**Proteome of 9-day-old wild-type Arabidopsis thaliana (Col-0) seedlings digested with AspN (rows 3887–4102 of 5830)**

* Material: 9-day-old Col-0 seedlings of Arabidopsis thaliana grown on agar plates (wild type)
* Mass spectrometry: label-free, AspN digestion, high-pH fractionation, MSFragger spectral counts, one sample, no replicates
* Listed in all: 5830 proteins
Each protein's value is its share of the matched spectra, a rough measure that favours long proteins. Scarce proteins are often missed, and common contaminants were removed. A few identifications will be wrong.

| gene | name | abundance (ppm) |
| --- | --- | --- |
| OEP80 | Outer envelope protein 80, chloroplastic | 40 |
| LWD1 | WD repeat-containing protein LWD1 | 40 |
| SYNC1 | Asparagine--tRNA ligase, cytoplasmic 1 | 40 |
| At4g36960 | RRM domain-containing protein | 40 |
| At3g05940 | At3g05940 | 40 |
| RFS5 | Probable galactinol--sucrose galactosyltransferase 5 | 40 |
| RPN2 | Dolichyl-diphosphooligosaccharide--protein glycosyltransferase subunit 2 | 40 |
| At5g15750 | U3 small nucleolar ribonucleoprotein protein IMP3 | 40 |
| RGTA1 | Geranylgeranyl transferase type-2 subunit alpha 1 | 40 |
| At4g29400 | Oxidoreductase/transition metal ion-binding protein (DUF3531) | 40 |
| PAT | Bifunctional aspartate aminotransferase and glutamate/aspartate-prephenate aminotransferase | 40 |
| STIPL1 | Septin and tuftelin-interacting protein 1 homolog 1 | 40 |
| AKR4C11 | Aldo-keto reductase family 4 member C11 | 40 |
| PEX19-1 | Peroxisome biogenesis protein 19-1 | 40 |
| TRZ1 | tRNase Z TRZ1 | 40 |
| TMN3 | Transmembrane 9 superfamily member 3 | 40 |
| PER26 | Probable peroxidase 26 | 40 |
| CRD1 | Magnesium-protoporphyrin IX monomethyl ester [oxidative] cyclase, chloroplastic | 40 |
| CYP97B3 | Cytochrome P450 97B3, chloroplastic | 40 |
| NAD7 | NADH dehydrogenase [ubiquinone] iron-sulfur protein 2 | 40 |
| PDC2 | Pyruvate decarboxylase 2 | 40 |
| MRL7L | Thioredoxin-like fold domain-containing protein MRL7L, chloroplastic | 40 |
| At3g01590 | glucose-6-phosphate 1-epimerase | 40 |
| ATJ13 | Chaperone protein dnaJ 13 | 40 |
| At5g14170 | SWI/SNF complex component SNF12 homolog | 40 |
| At5g64650 | 50S ribosomal protein L17 | 40 |
| MRS2-1 | Magnesium transporter MRS2-1 | 40 |
| UPF3 | Regulator of nonsense transcripts UPF3 | 40 |
| UVR8 | Ultraviolet-B receptor UVR8 | 40 |
| THO5B | THO complex subunit 5B | 40 |
| SYP31 | Syntaxin-31 | 40 |
| At2g18110 | Elongation factor 1-delta 2 | 40 |
| CTR1 | Serine/threonine-protein kinase CTR1 | 40 |
| At1g55830 | (thale cress) hypothetical protein | 40 |
| PLSP1 | Chloroplast processing peptidase | 40 |
| PAP2 | Probable inactive purple acid phosphatase 2 | 40 |
| VPS36 | Vacuolar protein sorting-associated protein 36 | 40 |
| GSTT1 | Glutathione S-transferase T1 | 40 |
| BCA3 | Beta carbonic anhydrase 3 | 40 |
| At3g48380 | Probable Ufm1-specific protease | 40 |
| EB1C | Microtubule-associated protein RP/EB family member 1C | 40 |
| BCCP1 | Biotin carboxyl carrier protein of acetyl-CoA carboxylase 1, chloroplastic | 40 |
| AAO1 | Indole-3-acetaldehyde oxidase | 40 |
| At5g62760 | (thale cress) hypothetical protein | 40 |
| VSR7 | Vacuolar-sorting receptor 7 | 40 |
| At1g14345 | NAD(P)-linked oxidoreductase superfamily protein | 40 |
| At1g52320 | Kinesin-like protein | 40 |
| At3g01980 | NAD(P)-binding Rossmann-fold superfamily protein | 40 |
| PURA1 | Transcription factor Pur-alpha 1 | 40 |
| TOUSLED | Serine/threonine-protein kinase TOUSLED | 40 |
| At1g70280 | NHL domain-containing protein | 40 |
| At2g40430 | Ribosome biogenesis protein NOP53 | 40 |
| TOPP3 | Serine/threonine-protein phosphatase PP1 isozyme 3 | 40 |
| UGT75D1 | UDP-glycosyltransferase 75D1 | 40 |
| BIG1 | Brefeldin A-inhibited guanine nucleotide-exchange protein 1 | 40 |
| VAMP713 | Vesicle-associated membrane protein 713 | 40 |
| PP2A8 | Protein PHLOEM PROTEIN 2-LIKE A8 | 40 |
| At3g11780 | MD-2-related lipid recognition domain-containing protein / ML domain-containing protein | 40 |
| At1g01440 | (thale cress) hypothetical protein | 40 |
| At3g19370 | (thale cress) hypothetical protein | 40 |
| RLM3 | RESISTANCE TO LEPTOSPHAERIA MACULANS 3, TIR-NBS16 | 40 |
| LHCB3 | Chlorophyll a-b binding protein 3, chloroplastic | 40 |
| DRG1 | Developmentally-regulated G-protein 1 | 40 |
| PAPS1 | Nuclear poly(A) polymerase 1 | 40 |
| At1g07750 | AT1G07750 protein | 40 |
| PHR2 | Blue-light photoreceptor PHR2 | 40 |
| At3g19080 | SWIB complex BAF60b domain-containing protein | 40 |
| PUX1 | Plant UBX domain-containing protein 1 | 40 |
| At4g17960 | (thale cress) hypothetical protein | 40 |
| IPK1 | Inositol-pentakisphosphate 2-kinase | 40 |
| At1g08125 | S-adenosyl-L-methionine-dependent methyltransferases superfamily protein | 40 |
| TAF6 | Transcription initiation factor TFIID subunit 6 | 40 |
| CYP84A1 | Cytochrome P450 84A1 | 40 |
| At1g04040 | At1g04040/F21M11_2 | 40 |
| At1g26460 | Pentatricopeptide repeat-containing protein At1g26460, mitochondrial | 40 |
| ZFN2 | Zinc finger CCCH domain-containing protein 26 | 40 |
| SRF8 | Protein STRUBBELIG-RECEPTOR FAMILY 8 | 40 |
| SCE1 | SUMO-conjugating enzyme SCE1 | 40 |
| GSA2 | Glutamate-1-semialdehyde 2,1-aminomutase 2, chloroplastic | 40 |
| MIRO2 | Mitochondrial Rho GTPase 2 | 40 |
| At3g12210 | (thale cress) hypothetical protein | 40 |
| At1g73350 | Ankyrin repeat protein | 40 |
| BHLH80 | Transcription factor bHLH80 | 40 |
| ATRX | Protein CHROMATIN REMODELING 20 | 40 |
| NAS4 | Probable nicotianamine synthase 4 | 40 |
| At1g56460 | HIT zinc finger and PAPA-1-like domain-containing protein | 40 |
| CAR10 | Protein C2-DOMAIN ABA-RELATED 10 | 40 |
| KIN5A | Kinesin-like protein KIN-5A | 40 |
| RH24 | DEAD-box ATP-dependent RNA helicase 24 | 40 |
| HAC1 | Histone acetyltransferase HAC1 | 40 |
| RPP3A | Large ribosomal subunit protein P3z | 40 |
| MES3 | Methylesterase 3 | 40 |
| TMK4 | Receptor-like kinase TMK4 | 40 |
| DUF179 |  | 40 |
| STN8 | Serine/threonine-protein kinase STN8, chloroplastic | 40 |
| At1g32730 | Electron carrier/iron ion-binding protein | 40 |
| NPSN12 | Novel plant SNARE 12 | 40 |
| NCL | Sodium/calcium exchanger NCL | 40 |
| RABE1A | Ras-related protein RABE1a | 40 |
| MAPDA | N6-mAMP deaminase | 40 |
| At4g29120 | Probable 3-hydroxyisobutyrate dehydrogenase-like 1, mitochondrial | 40 |
| PSI3 | Protein PSK SIMULATOR 3 | 40 |
| At5g10070 | 18S rRNA aminocarboxypropyltransferase | 40 |
| FLAP1 | FLUCTUATING-LIGHT-ACCLIMATION protein 1, chloroplastic | 40 |
| GSTU17 | Glutathione S-transferase U17 | 40 |
| NAIP2 | NAI2-interacting protein 2 | 40 |
| At1g44770 | At1g44770 | 40 |
| PIN1 | Peptidyl-prolyl cis-trans isomerase Pin1 | 40 |
| At1g75210 | Cytosolic IMP-GMP specific 5-nucleotidase, putative | 40 |
| ASHR2 | Histone-lysine N-methyltransferase ASHR2 | 40 |
| At3g13160 | Small ribosomal subunit protein mS79 (rPPR3b) | 40 |
| PER19 | Peroxidase 19 | 40 |
| At5g14450 | GDSL esterase/lipase At5g14450 | 40 |
| LCP1 | Lon domain-containing protein 1 | 40 |
| UGT73C5 | UDP-glycosyltransferase 73C5 | 40 |
| FD3 | Ferredoxin-3, chloroplastic | 40 |
| CUL3A | Cullin-3A | 40 |
| CRK41 | Cysteine-rich receptor-like protein kinase 41 | 40 |
| At1g63290 | Ribulose-phosphate 3-epimerase | 40 |
| GNL1 | ARF guanine-nucleotide exchange factor GNL1 | 40 |
| GATA24 | GATA transcription factor 24 | 40 |
| NUDT16 | Nudix hydrolase 16, mitochondrial | 40 |
| At5g26110 | non-specific serine/threonine protein kinase | 40 |
| SWC4 | SWR1-complex protein 4 | 40 |
| At5g42770 | (thale cress) hypothetical protein | 40 |
| At5g49430 | WD40/YVTN repeat and Bromo-WDR9-I-like domain-containing protein | 40 |
| CHR24 | Protein CHROMATIN REMODELING 24 | 40 |
| KIN14E | Kinesin-like protein KIN-14E | 40 |
| RABD1 | Ras-related protein RABD1 | 40 |
| RH27 | DEAD-box ATP-dependent RNA helicase 27 | 40 |
| CMT3 | DNA (cytosine-5)-methyltransferase CMT3 | 40 |
| UBC6 | Ubiquitin-conjugating enzyme E2 6 | 40 |
| RRP6L3 | Protein RRP6-like 3 | 40 |
| At5g28300 | Trihelix transcription factor GTL2 | 40 |
| At3g28700 | Protein arginine methyltransferase NDUFAF7 | 40 |
| At5g66560 | BTB/POZ domain-containing protein At5g66560 | 40 |
| At3g22220 | HAT transposon superfamily | 40 |
| MRS2-3 | Magnesium transporter MRS2-3 | 40 |
| TAF12 | Transcription initiation factor TFIID subunit 12 | 40 |
| At1g13650 | F21F23.9 | 40 |
| B'DELTA | Serine/threonine protein phosphatase 2A 55 kDa regulatory subunit B' delta isoform | 40 |
| CYP21-3 | Peptidyl-prolyl cis-trans isomerase CYP21-3, mitochondrial | 40 |
| CYT1 | Mannose-1-phosphate guanylyltransferase 1 | 40 |
| NUP107 | Nuclear pore complex protein NUP107 | 40 |
| CRK1 | CDPK-related kinase 1 | 40 |
| At1g73090 | Uncharacterized protein At1g73090 | 40 |
| HISN5A | Imidazoleglycerol-phosphate dehydratase 1, chloroplastic | 40 |
| TPR5 | Spaghetti, tetratricopeptide repeat 5 | 40 |
| At1g53800 | Muscle M-line assembly protein | 40 |
| RBP47B' | Polyadenylate-binding protein RBP47B' | 40 |
| APL2 | Glucose-1-phosphate adenylyltransferase large subunit 2, chloroplastic | 40 |
| FLA1 | Fasciclin-like arabinogalactan protein 1 | 40 |
| HIRA | Protein HIRA | 40 |
| At5g10830 | (thale cress) hypothetical protein | 40 |
| NUP88 | Nuclear pore complex protein NUP88 | 40 |
| PME17 | Probable pectinesterase/pectinesterase inhibitor 17 | 40 |
| At4g00560 | NAD(P)-binding Rossmann-fold superfamily protein | 40 |
| At3g59300 | Pentatricopeptide repeat (PPR) superfamily protein | 40 |
| TPS-CIN | terpene synthase-like sequence-1,8-cineole | 40 |
| NFS2 | Cysteine desulfurase 1, chloroplastic | 40 |
| At2g02400 | NAD(P)-binding Rossmann-fold superfamily protein | 40 |
| ATPC2 | ATP synthase gamma chain 2, chloroplastic | 40 |
| CYCC1-2 | Cyclin-C1-2 | 40 |
| PER7 | Peroxidase 7 | 40 |
| At5g18760 | At5g18760 | 40 |
| ndhT | NAD(P)H-quinone oxidoreductase subunit T, chloroplastic | 40 |
| PDIL5-2 | Protein disulfide-isomerase 5-2 | 40 |
| At1g60590 | Pectin lyase-like superfamily protein | 40 |
| At1g77480 | Aspartic proteinase Asp1 | 40 |
| TPC1 | Two pore calcium channel protein 1 | 40 |
| At4g29590 | S-adenosyl-L-methionine-dependent methyltransferases superfamily protein | 40 |
| PLP3A | Thioredoxin domain-containing protein PLP3A | 40 |
| GSTL1 | Glutathione S-transferase L1 | 40 |
| VRN1 | B3 domain-containing transcription factor VRN1 | 40 |
| UPL4 | E3 ubiquitin-protein ligase UPL4 | 40 |
| UGT86A1 | UDP-glycosyltransferase 86A1 | 40 |
| BHLH81 | Transcription factor bHLH81 | 40 |
| At5g44400 | Berberine bridge enzyme-like 26 | 40 |
| SAC3 | Phosphoinositide phosphatase SAC3 | 40 |
| At5g58200 | Phosphoesterase | 40 |
| SSL3 | Protein STRICTOSIDINE SYNTHASE-LIKE 3 | 40 |
| SNX3 | SORTING NEXIN 3 | 40 |
| SECA2 | Protein translocase subunit SECA2, chloroplastic | 40 |
| At5g35560 | UDENN domain-containing protein | 40 |
| SNX4 | SORTING NEXIN 4 | 40 |
| FLS3 | Flavonol synthase 3 | 40 |
| HP30-1 | Chloroplastic import inner membrane translocase subunit HP30-1 | 40 |
| RAPTOR1 | Regulatory-associated protein of TOR 1 | 40 |
| RRP41 | Exosome complex component RRP41 homolog | 40 |
| ALKBH1C | DNA N(6)-methyladenine demethylase ALKBH1C | 40 |
| At3g05545 | AT3G05545 protein | 40 |
| FEX | Fluoride Export Protein | 40 |
| PAT1H2 | Protein PAT1 homolog 2 | 35 |
| At5g45170 | Haloacid dehalogenase-like hydrolase (HAD) superfamily protein | 35 |
| SRP9 | Signal recognition particle 9 kDa protein | 35 |
| At5g48335 | At5g48335 | 35 |
| DF1 | Trihelix transcription factor DF1 | 35 |
| At5g23535 | (thale cress) hypothetical protein | 35 |
| E2FB | Transcription factor E2FB | 35 |
| At1g01970 | Pentatricopeptide repeat-containing protein At1g01970 | 35 |
| emb1513 | embryo defective 1513 | 35 |
| BRIP2 | BRAHMA-interacting protein 2 | 35 |
| At1g15870 | Mitochondrial glycoprotein family protein | 35 |
| RPA2A | Replication protein A 32 kDa subunit A | 35 |
| At1g50660 | Uncharacterized protein | 35 |
| At1g04350 | 1-aminocyclopropane-1-carboxylate oxidase homolog 6 | 35 |
| TCP8 | Transcription factor TCP8 | 35 |
| CXE7 | Probable carboxylesterase 7 | 35 |
| At3g03570 | (thale cress) hypothetical protein | 35 |
| At2g10950 | BSD domain-containing protein | 35 |
| PEX22 | Peroxisome biogenesis protein 22 | 35 |
| At3g03980 | NADPH-dependent aldehyde reductase-like protein, chloroplastic | 35 |
| SDR2b | Short-chain dehydrogenase/reductase 2b | 35 |
| RNC1 | Ribonuclease III domain-containing protein RNC1, chloroplastic | 35 |
| At2g25560 | At2g25560/F13B15.22 | 35 |
| At5g10060 | Uncharacterized protein At5g10060 | 35 |